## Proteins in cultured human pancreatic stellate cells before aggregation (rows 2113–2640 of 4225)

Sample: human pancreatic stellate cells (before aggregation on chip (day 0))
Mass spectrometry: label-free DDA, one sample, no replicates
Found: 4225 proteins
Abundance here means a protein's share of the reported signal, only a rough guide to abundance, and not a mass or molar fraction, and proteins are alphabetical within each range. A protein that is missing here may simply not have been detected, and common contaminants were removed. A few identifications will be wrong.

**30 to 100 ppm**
Aladin (AAAS)
Acetoacetyl-CoA synthetase (AACS)
Alanine--tRNA ligase, mitochondrial (AARS2)
Alpha-aminoadipic semialdehyde synthase, mitochondrial (AASS)
Acyl-coenzyme A thioesterase 13 (ACOT13)
Adhesion G protein-coupled receptor E5 (ADGRE5)
Acireductone dioxygenase (ADI1)
Adipose-secreted signaling protein (ADISSP)
Chitobiosyldiphosphodolichol beta-mannosyltransferase (ALG1)
Amyloid beta precursor like protein 2 (APLP2)
Arfaptin-1 (ARFIP1)
ADP-ribosylation factor-like protein 2 (ARL2)
Atlastin-2 (ATL2)
Plasma membrane calcium-transporting ATPase 1 (ATP2B1)
V-type proton ATPase 116 kDa subunit a 1 (ATP6V0A1)
BRISC and BRCA1-A complex member 1 (BABAM1)
Bcl-2-like protein 13 (BCL2L13)
Protein BRICK1 (BRK1)
Bystin (BYSL)
Probable cysteine--tRNA ligase, mitochondrial (CARS2)
Caveolae-associated protein 3 (CAVIN3)
Chromobox protein homolog 5 (CBX5)
PAT complex subunit CCDC47 (CCDC47)
Coiled-coil domain-containing protein 6 (CCDC6)
CD70 antigen (CD70)
CD99 antigen (CD99)
Charged multivesicular body protein 1a (CHMP1A)
Charged multivesicular body protein 7 (CHMP7)
Calcineurin B homologous protein 1 (CHP1)
Chloride intracellular channel protein 3 (CLIC3)
Lipid scramblase CLPTM1L (CLPTM1L)
Carboxypeptidase D (CPD)
Carbamoyl-phosphate synthase [ammonia], mitochondrial (CPS1)
Carnitine O-palmitoyltransferase 2, mitochondrial (CPT2)
Cleavage stimulation factor subunit 2 (CSTF2)
Cleavage stimulation factor subunit 3 (CSTF3)
Cytochrome b5 (CYB5A)
Dystroglycan 1 (DAG1)
DDB1- and CUL4-associated factor 7 (DCAF7)
dCTP pyrophosphatase 1 (DCTPP1)
L-xylulose reductase (DCXR)
Probable ATP-dependent RNA helicase DDX23 (DDX23)
Disks large homolog 1 (DLG1)
DnaJ homolog subfamily B member 6 (DNAJB6)
Deoxyhypusine hydroxylase (DOHH)
Dolichol-phosphate mannosyltransferase subunit 1 (DPM1)
Developmentally-regulated GTP-binding protein 2 (DRG2)
Translation initiation factor eIF2B subunit gamma (EIF2B3)
Translation initiation factor eIF2B subunit delta (EIF2B4)
Eukaryotic translation initiation factor 4H (EIF4H)
ER membrane protein complex subunit 2 (EMC2)
Echinoderm microtubule-associated protein-like 4 (EML4)
Exocyst complex component 2 (EXOC2)
Exocyst complex component 4 (EXOC4)
Fatty acid-binding protein, liver (FABP1)
Squalene synthase (FDFT1)
Fermitin family homolog 2 (FERMT2)
FYVE, RhoGEF and PH domain-containing protein 6 (FGD6)
Mitochondrial fission 1 protein (FIS1)
Ferritin heavy chain (FTH1)
RNA-binding protein FXR2 (FXR2)
GA-binding protein alpha chain (GABPA)
Polypeptide N-acetylgalactosaminyltransferase 1 (GALNT1)
GDP-L-fucose synthase (GFUS)
Growth hormone-inducible transmembrane protein (GHITM)
GDP-mannose 4,6 dehydratase (GMDS)
Golgi phosphoprotein 3 (GOLPH3)
Vesicle transport protein GOT1B (GOLT1B)
Golgi-associated PDZ and coiled-coil motif-containing protein (GOPC)
Glycerol-3-phosphate dehydrogenase 1-like protein (GPD1L)
GPN-loop GTPase 1 (GPN1)
Alanine aminotransferase 2 (GPT2)
Glycogen synthase kinase-3 beta (GSK3B)
Very-long-chain (3R)-3-hydroxyacyl-CoA dehydratase 2 (HACD2)
Haloacid dehalogenase-like hydrolase domain-containing 5 (HDHD5)
Probable E3 ubiquitin-protein ligase HERC1 (HERC1)
Protein Hikeshi (HIKESHI)
Isocitrate dehydrogenase [NAD] subunit gamma, mitochondrial (IDH3G)
Inhibitor of nuclear factor kappa-B kinase-interacting protein (IKBIP)
Inosine-5'-monophosphate dehydrogenase 1 (IMPDH1)
Importin-8 (IPO8)
Isochorismatase domain-containing protein 1 (ISOC1)
Uncharacterized protein KIAA2013 (KIAA2013)
Kinesin-like protein KIF2C (KIF2C)
Ragulator complex protein LAMTOR1 (LAMTOR1)
DNA ligase 1 (LIG1)
Lysosomal acid lipase/cholesteryl ester hydrolase (LIPA)
Lipase maturation factor 2 (LMF2)
Lysyl oxidase homolog 2 (LOXL2)
Mitotic spindle assembly checkpoint protein MAD2A (MAD2L1)
Methionine aminopeptidase 2 (METAP2)
Myelin protein zero-like protein 1 (MPZL1)
Large ribosomal subunit protein uL23m (MRPL23)
Small ribosomal subunit protein mS22 (MRPS22)
Small ribosomal subunit protein mS27 (MRPS27)
Protein LYRIC (MTDH)
NADH dehydrogenase [ubiquinone] 1 alpha subcomplex subunit 10, mitochondrial (NDUFA10)
Serine/threonine-protein kinase Nek7 (NEK7)
Nuclear factor NF-kappa-B p100 subunit (NFKB2)
Nuclear receptor 2C2-associated protein (NR2C2AP)
Nuclear ubiquitous casein and cyclin-dependent kinase substrate 1 (NUCKS1)
Nucleoporin Nup43 (NUP43)
Nuclear pore complex protein Nup50 (NUP50)
tRNA N6-adenosine threonylcarbamoyltransferase (OSGEP)
Prolyl 3-hydroxylase 2 (P3H2)
Proteasomal ATPase-associated factor 1 (PAAF1)
P antigen family member 1 (PAGE1)
Pyruvate dehydrogenase phosphatase regulatory subunit, mitochondrial (PDPR)
Prefoldin subunit 2 (PFDN2)
GPI-anchor transamidase component PIGT (PIGT)
Phosphatidylinositol 5-phosphate 4-kinase type-2 gamma (PIP4K2C)
Phospholipid scramblase 1 (PLSCR1)
DNA-directed RNA polymerases I and III subunit RPAC1 (POLR1C)
DNA-directed RNA polymerase II subunit RPB7 (POLR2G)
Protein phosphatase 1A (PPM1A)
Protein phosphatase 1F (PPM1F)
Serine/threonine-protein phosphatase 2A catalytic subunit beta isoform (PPP2CB)
Serine/threonine-protein phosphatase 6 catalytic subunit (PPP6C)
DNA primase large subunit (PRIM2)
cAMP-dependent protein kinase catalytic subunit alpha (PRKACA)
5'-AMP-activated protein kinase subunit gamma-1 (PRKAG1)
Serine/threonine-protein kinase D2 (PRKD2)
Endothelial protein C receptor (PROCR)
Proteasome activator complex subunit 4 (PSME4)
Transcriptional regulator protein Pur-beta (PURB)
Periodic tryptophan protein 2 homolog (PWP2)
Rab GTPase-activating protein 1 (RABGAP1)
Rac GTPase-activating protein 1 (RACGAP1)
Ankycorbin (RAI14)
Ras-related protein Ral-A (RALA)
Ras-related protein Rap-2b (RAP2B)
E3 ubiquitin-protein ligase RNF181 (RNF181)
mRNA cap guanine-N(7) methyltransferase (RNMT)
Remodeling and spacing factor 1 (RSF1)
Spliceosome associated factor 3, U4/U6 recycling protein (SART3)
Secretory carrier-associated membrane protein 2 (SCAMP2)
Retinoid-inducible serine carboxypeptidase (SCPEP1)
Secernin-2 (SCRN2)
Sphingosine-1-phosphate lyase 1 (SGPL1)
Adenosine 3'-phospho 5'-phosphosulfate transporter 1 (SLC35B2)
Mothers against decapentaplegic homolog 4 (SMAD4)
Signal transducing adapter molecule 1 (STAM)
Double-stranded RNA-binding protein Staufen homolog 2 (STAU2)
Syntaxin-5 (STX5)
Syntaxin-binding protein 3 (STXBP3)
SURP and G-patch domain-containing protein 2 (SUGP2)
Synaptogyrin-2 (SYNGR2)
TBC1 domain family member 24 (TBC1D24)
FAST kinase domain-containing protein 4 (TBRG4)
Telomere length regulation protein TEL2 homolog (TELO2)
THO complex subunit 6 (THOC6)
Toll-interacting protein (TOLLIP)
Tumor protein p63-regulated gene 1-like protein (TPRG1L)
EKC/KEOPS complex subunit TPRKB (TPRKB)
Alpha-taxilin (TXLNA)
Thioredoxin domain-containing protein 9 (TXNDC9)
Ubiquitin-conjugating enzyme E2 H (UBE2H)
Ubiquitin-like domain-containing CTD phosphatase 1 (UBLCP1)
Ubiquilin-4 (UBQLN4)
UBX domain-containing protein 4 (UBXN4)
Uridine-cytidine kinase-like 1 (UCKL1)
Prefoldin subunit 3 (VBP1)
tRNA (34-2'-O)-methyltransferase regulator WDR6 (WDR6)
Serine/threonine-protein kinase WNK1 (WNK1)

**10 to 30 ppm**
Alpha- and gamma-adaptin-binding protein p34 (AAGAB)
Protein AAR2 homolog (AAR2)
ATP-binding cassette sub-family F member 3 (ABCF3)
sn-1-specific diacylglycerol lipase ABHD11 (ABHD11)
Lysophosphatidylserine lipase ABHD12 (ABHD12)
Abl interactor 1 (ABI1)
3-ketoacyl-CoA thiolase, peroxisomal (ACAA1)
Short/branched chain specific acyl-CoA dehydrogenase, mitochondrial (ACADSB)
Peroxisomal acyl-coenzyme A oxidase 1 (ACOX1)
Lysosomal acid phosphatase (ACP2)
Activity-dependent neuroprotector homeobox protein (ADNP)
Protein ELYS (AHCTF1)
Protein AHNAK2 (AHNAK2)
Adenylate kinase 4, mitochondrial (AK4)
A-kinase anchor protein 8-like (AKAP8L)
Retinal dehydrogenase 2 (ALDH1A2)
N-acetylglucosamine-6-phosphate deacetylase (AMDHD2)
Ankyrin repeat and KH domain-containing protein 1 (ANKHD1)
Anoctamin-10 (ANO10)
Annexin A13 (ANXA13)
AP-1 complex subunit sigma-1A (AP1S1)
AP-3 complex subunit delta-1 (AP3D1)
AP-3 complex subunit sigma-1 (AP3S1)
Arf-GAP with Rho-GAP domain, ANK repeat and PH domain-containing protein 1 (ARAP1)
ADP-ribosylation factor GTPase-activating protein 1 (ARFGAP1)
Arginase-2, mitochondrial (ARG2)
E3 ubiquitin-protein ligase ARIH1 (ARIH1)
E3 ubiquitin-protein ligase ARIH2 (ARIH2)
Armadillo repeat-containing protein 1 (ARMC1)
Armadillo repeat-containing protein 8 (ARMC8)
Actin-related protein 2/3 complex subunit 5-like protein (ARPC5L)
Histone chaperone ASF1B (ASF1B)
Set1/Ash2 histone methyltransferase complex subunit ASH2 (ASH2L)
Autophagy protein 5 (ATG5)
ATP synthase subunit epsilon-like protein, mitochondrial (ATP5F1EP2)
V-type proton ATPase subunit D (ATP6V1D)
Beta-1,4-glucuronyltransferase 1 (B4GAT1)
BAG family molecular chaperone regulator 5 (BAG5)
BAR/IMD domain-containing adapter protein 2 (BAIAP2)
Dual E2 ubiquitin-conjugating enzyme/E3 ubiquitin-protein ligase BIRC6 (BIRC6)
Biogenesis of lysosome-related organelles complex 1 subunit 2 (BLOC1S2)
Ribosome biogenesis protein BMS1 homolog (BMS1)
Integrator complex assembly factor BRAT1 (BRAT1)
Ester hydrolase C11orf54 (C11orf54)
Carbonic anhydrase 2 (CA2)
Cell adhesion molecule 1 (CADM1)
Calcium-binding and coiled-coil domain-containing protein 2 (CALCOCO2)
Calcium/calmodulin-dependent protein kinase type II subunit gamma (CAMK2G)
Cell division cycle and apoptosis regulator protein 1 (CCAR1)
Coiled-coil domain-containing protein 22 (CCDC22)
Coiled-coil domain-containing protein 25 (CCDC25)
Coiled-coil domain-containing protein 93 (CCDC93)
CD82 antigen (CD82)
Cell division cycle protein 23 homolog (CDC23)
Cell division cycle protein 27 homolog (CDC27)
Parafibromin (CDC73)
Cyclin-dependent kinase 5 (CDK5)
Cyclin-dependent kinase 9 (CDK9)
Tumor suppressor ARF (CDKN2A)
Centromere protein F (CENPF)
Ceramide transfer protein (CERT1)
Chromatin assembly factor 1 subunit B (CHAF1B)
MICOS complex subunit MIC19 (CHCHD3)
Protein cholesin (CHLSN)
Charged multivesicular body protein 3 (CHMP3)
Cold-inducible RNA-binding protein (CIRBP)
Citron Rho-interacting kinase (CIT)
N-acylneuraminate cytidylyltransferase (CMAS)
Cap-specific mRNA (nucleoside-2'-O-)-methyltransferase 1 (CMTR1)
CCHC-type zinc finger nucleic acid binding protein (CNBP)
CCR4-NOT transcription complex subunit 2 (CNOT2)
CB1 cannabinoid receptor-interacting protein 1 (CNRIP1)
Collagen alpha-2(VI) chain (COL6A2)
COMM domain-containing protein 10 (COMMD10)
COMM domain-containing protein 2 (COMMD2)
COMM domain-containing protein 7 (COMMD7)
Cytochrome c oxidase subunit 7A2, mitochondrial (COX7A2)
Carnitine O-palmitoyltransferase 1, liver isoform (CPT1A)
Crk-like protein (CRKL)
Casein kinase I isoform delta (CSNK1D)
Transcriptional repressor CTCF (CTCF)
Dipeptidyl peptidase 1 (CTSC)
Pro-cathepsin H (CTSH)
Cullin-4A (CUL4A)
CWF19-like protein 1 (CWF19L1)
Small ribosomal subunit protein mS29 (DAP3)
m7GpppX diphosphatase (DCPS)
Probable ATP-dependent RNA helicase DDX20 (DDX20)
Probable ATP-dependent RNA helicase DDX49 (DDX49)
Derlin-1 (DERL1)
Pre-mRNA-splicing factor ATP-dependent RNA helicase DHX16 (DHX16)
Pre-mRNA-splicing factor ATP-dependent RNA helicase PRP16 (DHX38)
Protein diaphanous homolog 2 (DIAPH2)
Disks large-associated protein 4 (DLGAP4)
DnaJ homolog subfamily A member 3, mitochondrial (DNAJA3)
Mitochondrial import inner membrane translocase subunit TIM14 (DNAJC19)
DnaJ homolog subfamily C member 5 (DNAJC5)
Diphthine methyl ester synthase (DPH5)
Dolichol-phosphate mannosyltransferase subunit 3 (DPM3)
D-aminoacyl-tRNA deacylase 1 (DTD1)
Enhancer of mRNA-decapping protein 3 (EDC3)
Very long chain fatty acid elongase 1 (ELOVL1)
Very long chain fatty acid elongase 5 (ELOVL5)
Elongator complex protein 2 (ELP2)
ER membrane protein complex subunit 8 (EMC8)
Emerin (EMD)
Endoglin (ENG)
Exosome complex component 10 (EXOSC10)
Fatty acid-binding protein, heart (FABP3)
Fatty acid-binding protein 5 (FABP5)
Oxaloacetate tautomerase FAHD1, mitochondrial (FAHD1)
Protein FAM114A2 (FAM114A2)
F-box only protein 22 (FBXO22)
FK506-binding protein 15 (FKBP15)
Peptidyl-prolyl cis-trans isomerase FKBP3 (FKBP3)
Fibronectin (FN1)
Fibronectin type III domain-containing protein 3B (FNDC3B)
Protein furry homolog-like (FRYL)
Far upstream element-binding protein 3 (FUBP3)
Galactose-1-phosphate uridylyltransferase (GALT)
Glycine amidinotransferase, mitochondrial (GATM)
Gem-associated protein 4 (GEMIN4)
DNA replication complex GINS protein PSF1 (GINS1)
Glomulin (GLMN)
Guanine nucleotide-binding protein subunit beta-4 (GNB4)
Golgin subfamily A member 3 (GOLGA3)
Golgi membrane protein 1 (GOLM1)
Gephyrin (GPHN)
GrpE protein homolog 1, mitochondrial (GRPEL1)
General transcription factor IIF subunit 2 (GTF2F2)
General transcription factor 3C polypeptide 4 (GTF3C4)
Glycogen [starch] synthase, muscle (GYS1)
Hydroxyacylglutathione hydrolase, mitochondrial (HAGH)
E3 ubiquitin-protein ligase HECTD3 (HECTD3)
Protein HGH1 homolog (HGH1)
Adenosine 5'-monophosphoramidase HINT2 (HINT2)
Huntingtin-interacting protein 1-related protein (HIP1R)
Abasic site processing protein HMCES (HMCES)
Homer protein homolog 3 (HOMER3)
Protein HTATIP2 (HTATIP2)
17S U2 SnRNP complex component HTATSF1 (HTATSF1)
Isoamyl acetate-hydrolyzing esterase 1 homolog (IAH1)
Iron-sulfur cluster assembly factor IBA57, mitochondrial (IBA57)
Interferon-induced protein with tetratricopeptide repeats 5 (IFIT5)
Inhibitor of nuclear factor kappa-B kinase subunit beta (IKBKB)
Interferon regulatory factor 3 (IRF3)
E3 ubiquitin-protein ligase Itchy homolog (ITCH)
Bifunctional arginine demethylase and lysyl-hydroxylase JMJD6 (JMJD6)
Jupiter microtubule associated homolog 1 (JPT1)
Kinesin light chain 2 (KLC2)
KRR1 small subunit processome component homolog (KRR1)
Trans-3-hydroxy-L-proline dehydratase (L3HYPDH)
Low-density lipoprotein receptor (LDLR)
Protein lin-7 homolog C (LIN7C)
LIM domain only protein 7 (LMO7)
Leucyl-cystinyl aminopeptidase (LNPEP)
Lipopolysaccharide-responsive and beige-like anchor protein (LRBA)
DISP complex protein LRCH3 (LRCH3)
Alpha-2-macroglobulin receptor-associated protein (LRPAP1)
Leucine-rich repeat-containing protein 14 (LRRC14)
Leucine zipper transcription factor-like protein 1 (LZTFL1)
Microtubule-associated protein 1S (MAP1S)
E3 ubiquitin-protein ligase MARCHF5 (MARCHF5)
MARCKS-related protein (MARCKSL1)
Mitochondrial antiviral-signaling protein (MAVS)
LRP chaperone MESD (MESD)
Mitofusin-2 (MFN2)
MAX gene-associated protein (MGA)
Alpha-1,3-mannosyl-glycoprotein 2-beta-N-acetylglucosaminyltransferase (MGAT1)
Monoglyceride lipase (MGLL)
Microsomal glutathione S-transferase 1 (MGST1)
Glutathione S-transferase 3, mitochondrial (MGST3)
Migration and invasion enhancer 1 (MIEN1)
Multiple inositol polyphosphate phosphatase 1 (MINPP1)
Motile sperm domain-containing protein 2 (MOSPD2)
Mannose-6-phosphate isomerase (MPI)
Large ribosomal subunit protein bL17m (MRPL17)
Large ribosomal subunit protein bL21m (MRPL21)
Large ribosomal subunit protein bL27m (MRPL27)
Large ribosomal subunit protein uL3m (MRPL3)
Large ribosomal subunit protein uL4m (MRPL4)
Large ribosomal subunit protein mL44 (MRPL44)
Large ribosomal subunit protein uL29m (MRPL47)
Small ribosomal subunit protein uS7m (MRPS7)
Microsomal triglyceride transfer protein large subunit (MTTP)
Metaxin-1 (MTX1)
Multivesicular body subunit 12A (MVB12A)
Mevalonate kinase (MVK)
Myeloid-associated differentiation marker (MYADM)
Unconventional myosin-IXb (MYO9B)
Alpha-N-acetylgalactosaminidase (NAGA)
Gamma-soluble NSF attachment protein (NAPG)
NBAS subunit of NRZ tethering complex (NBAS)
Condensin-2 complex subunit G2 (NCAPG2)
NCK-interacting protein with SH3 domain (NCKIPSD)
NADH dehydrogenase [ubiquinone] 1 beta subcomplex subunit 4 (NDUFB4)
NADH dehydrogenase [ubiquinone] 1 beta subcomplex subunit 5, mitochondrial (NDUFB5)
NADH dehydrogenase [ubiquinone] 1 beta subcomplex subunit 7 (NDUFB7)
NADH dehydrogenase [ubiquinone] 1 beta subcomplex subunit 9 (NDUFB9)
NADH dehydrogenase [ubiquinone] iron-sulfur protein 8, mitochondrial (NDUFS8)
Serine/threonine-protein kinase Nek9 (NEK9)
Negative elongation factor A (NELFA)
Negative elongation factor C/D (NELFCD)
Nuclear factor 1 C-type (NFIC)
Cysteine desulfurase (NFS1)
Nucleolar complex protein 3 homolog (NOC3L)
Nucleolar protein 11 (NOL11)
GTPase NRas (NRAS)
N-terminal Xaa-Pro-Lys N-methyltransferase 1 (NTMT1)
Tudor-interacting repair regulator protein (NUDT16L1)
Numb-like protein (NUMBL)
Nuclear RNA export factor 1 (NXF1)
Opioid growth factor receptor (OGFR)
Optineurin (OPTN)
Mitochondrial inner membrane protein OXA1L (OXA1L)
Serine/threonine-protein kinase OSR1 (OXSR1)
Serine/threonine-protein kinase PAK 4 (PAK4)
Protein PAXX (PAXX)
Phenazine biosynthesis-like domain-containing protein (PBLD)
Pre-B-cell leukemia transcription factor-interacting protein 1 (PBXIP1)
Pericentrin (PCNT)
Programmed cell death protein 4 (PDCD4)
Pyruvate dehydrogenase protein X component, mitochondrial (PDHX)
Peroxisomal biogenesis factor 19 (PEX19)
Phosphorylated adapter RNA export protein (PHAX)
Phosphatidylinositol 3-kinase catalytic subunit type 3 (PIK3C3)
Phosphoinositide 3-kinase regulatory subunit 4 (PIK3R4)
Serine/threonine-protein kinase N2 (PKN2)
Pleiotropic regulator 1 (PLRG1)
Phosphomevalonate kinase (PMVK)
DNA polymerase alpha catalytic subunit (POLA1)
Polymerase delta-interacting protein 2 (POLDIP2)
Phosphopantothenate--cysteine ligase (PPCS)
Liprin-beta-1 (PPFIBP1)
Periplakin (PPL)
Protein phosphatase 1B (PPM1B)
Nuclear inhibitor of protein phosphatase 1 (PPP1R8)
Serine/threonine-protein phosphatase 4 catalytic subunit (PPP4C)
Serine/threonine-protein phosphatase 4 regulatory subunit 2 (PPP4R2)
Serine/threonine-protein phosphatase 4 regulatory subunit 3A (PPP4R3A)
Peptidylprolyl isomerase domain and WD repeat-containing protein 1 (PPWD1)
Protein regulator of cytokinesis 1 (PRC1)
Interferon-inducible double-stranded RNA-dependent protein kinase activator A (PRKRA)
Serine/threonine-protein kinase PRP4 homolog (PRP4K)
Proteasome inhibitor PI31 subunit (PSMF1)
Small ribosomal subunit protein mS39 (PTCD3)
Prostaglandin reductase 1 (PTGR1)
Focal adhesion kinase 1 (PTK2)
Receptor-type tyrosine-protein phosphatase F (PTPRF)
Receptor-type tyrosine-protein phosphatase gamma (PTPRG)
Pseudouridine-5'-phosphatase (PUDP)
Transcriptional regulator QRICH1 (QRICH1)
Queuine tRNA-ribosyltransferase accessory subunit 2 (QTRT2)
Ras-related protein Rab-22A (RAB22A)
Ras-related protein Rab-27A (RAB27A)
Ras-related protein Rab-34 (RAB34)
Ras-related protein Rab-43 (RAB43)
Ras-related protein Rab-5A (RAB5A)
Ras-related protein Rab-9A (RAB9A)
Geranylgeranyl transferase type-2 subunit beta (RABGGTB)
Double-strand-break repair protein rad21 homolog (RAD21)
Serine hydrolase RBBP9 (RBBP9)
RNA-binding protein 28 (RBM28)
RNA-binding protein 3 (RBM3)
RNA-binding protein 4 (RBM4)
RNA-binding protein 47 (RBM47)
E3 ubiquitin-protein ligase RBX1 (RBX1)
RAB11-binding protein RELCH (RELCH)
Mitochondrial Rho GTPase 2 (RHOT2)
Regulator of microtubule dynamics protein 1 (RMDN1)
RNA-binding protein with serine-rich domain 1 (RNPS1)
Rho-associated protein kinase 1 (ROCK1)
Protein XRP2 (RP2)
Ribonuclease P protein subunit p40 (RPP40)
Ras-related GTP-binding protein A (RRAGA)
Ribosomal RNA processing protein 1 homolog B (RRP1B)
Replication termination factor 2 (RTF2)
RWD domain-containing protein 1 (RWDD1)
Protein SAAL1 (SAAL1)
Secretory carrier-associated membrane protein 1 (SCAMP1)
SCY1-like protein 2 (SCYL2)
Succinate dehydrogenase cytochrome b560 subunit, mitochondrial (SDHC)
Protein transport protein Sec16A (SEC16A)
Translocation protein SEC62 (SEC62)
Septin-8 (SEPTIN8)
Plasminogen activator inhibitor 2 (SERPINB2)
SH2 domain-containing protein 4A (SH2D4A)
Endophilin-B1 (SH3GLB1)
Endophilin-B2 (SH3GLB2)
Sigma non-opioid intracellular receptor 1 (SIGMAR1)
Solute carrier family 12 member 4 (SLC12A4)
Sodium-coupled neutral amino acid symporter 2 (SLC38A2)
Zinc transporter SLC39A7 (SLC39A7)
Choline transporter-like protein 1 (SLC44A1)
SAFB-like transcription modulator (SLTM)
Mothers against decapentaplegic homolog 2 (SMAD2)
Sphingomyelin phosphodiesterase 4 (SMPD4)
Sorting nexin-12 (SNX12)
Sorting nexin-8 (SNX8)
Nuclear autoantigen Sp-100 (SP100)
Kinetochore protein Spc24 (SPC24)
Kinetochore protein Spc25 (SPC25)
Cytospin-A (SPECC1L)
SPRY domain-containing protein 4 (SPRYD4)
Serine palmitoyltransferase 2 (SPTLC2)
Steroid receptor RNA activator 1 (SRA1)
Signal recognition particle 19 kDa protein (SRP19)
Serine/arginine-rich splicing factor 6 (SRSF6)
Stromal interaction molecule 1 (STIM1)
Serine/threonine-protein kinase 24 (STK24)
Striatin-3 (STRN3)
Syntaxin-3 (STX3)
TGF-beta-activated kinase 1 and MAP3K7-binding protein 1 (TAB1)
Threonine--tRNA ligase, mitochondrial (TARS2)
V-type proton ATPase 116 kDa subunit a 3 (TCIRG1)
T-complex protein 11-like protein 1 (TCP11L1)
Testis-expressed protein 264 (TEX264)
THO complex subunit 2 (THOC2)
Thyroid hormone receptor-associated protein 3 (THRAP3)
Transmembrane protein 126A (TMEM126A)
Transmembrane protein 87A (TMEM87A)
Transmembrane and ubiquitin-like domain-containing protein 1 (TMUB1)
Thioredoxin-related transmembrane protein 2 (TMX2)
Target of EGR1 protein 1 (TOE1)
Target of Myb1 membrane trafficking protein (TOM1)
Mitochondrial import receptor subunit TOM6 homolog (TOMM6)
Torsin-1A (TOR1A)
Trophoblast glycoprotein (TPBG)
TNF receptor-associated factor 2 (TRAF2)
Tripartite motif-containing protein 29 (TRIM29)
E3 ubiquitin-protein ligase TRIM33 (TRIM33)
Thyroid receptor-interacting protein 6 (TRIP6)
tRNA (guanine(37)-N(1))-methyltransferase (TRMT5)
tRNA (adenine(58)-N(1))-methyltransferase catalytic subunit TRMT61A (TRMT61A)
Tetraspanin-6 (TSPAN6)
Tetraspanin-8 (TSPAN8)
TELO2-interacting protein 1 homolog (TTI1)
Tubulin beta-2A chain (TUBB2A)
Gamma-tubulin complex component 2 (TUBGCP2)
Thioredoxin domain-containing protein 12 (TXNDC12)
Thioredoxin reductase 2, mitochondrial (TXNRD2)
Ubiquitin/ISG15-conjugating enzyme E2 L6 (UBE2L6)
Ubiquitin-protein ligase E3A (UBE3A)
Ubiquitin domain-containing protein UBFD1 (UBFD1)
E3 ubiquitin-protein ligase UBR2 (UBR2)
E3 ubiquitin-protein ligase UBR5 (UBR5)
Uridine-cytidine kinase 2 (UCK2)
Cytochrome b-c1 complex subunit 8 (UQCRQ)
Ubiquitin-related modifier 1 (URM1)
Ubiquitin carboxyl-terminal hydrolase 39 (USP39)
U3 small nucleolar RNA-associated protein 15 homolog (UTP15)
Small subunit processome component 20 homolog (UTP20)
Vesicle-associated membrane protein 7 (VAMP7)
Vesicle-associated membrane protein-associated protein B/C (VAPB)
Deubiquitinating protein VCPIP1 (VCPIP1)
Protein virilizer homolog (VIRMA)
Vitamin K epoxide reductase complex subunit 1-like protein 1 (VKORC1L1)
Vacuolar protein sorting-associated protein 28 homolog (VPS28)
Vacuolar protein sorting-associated protein 33A (VPS33A)
WD repeat-containing protein 43 (WDR43)
WD repeat-containing protein 44 (WDR44)
Telomerase Cajal body protein 1 (WRAP53)
Tyrosine-protein kinase Yes (YES1)
ATP-dependent zinc metalloprotease YME1L1 (YME1L1)